== GEO12084p1 (Dmel\CG15369), Drosophila melanogaster ==

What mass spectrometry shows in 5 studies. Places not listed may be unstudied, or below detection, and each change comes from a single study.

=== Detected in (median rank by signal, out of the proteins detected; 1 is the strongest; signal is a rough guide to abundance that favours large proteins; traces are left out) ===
  prepupa — rank 350 of 6900 (1 study)
  larva — rank 1100 of 5100 (2 studies, 1000 to 1100)
  testis — rank 2600 of 5700 (1 study)
  head — rank 2900 of 6200 (2 studies, 1600 to 4200)

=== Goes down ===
  adult female Drosophila melanogaster at day 4 | Lsp2 RNAi vs lacZ RNAi control | 1.5× (n=6)
  Drosophila melanogaster prepupae | Lsp2 knockdown vs control | 2.4× (n=6)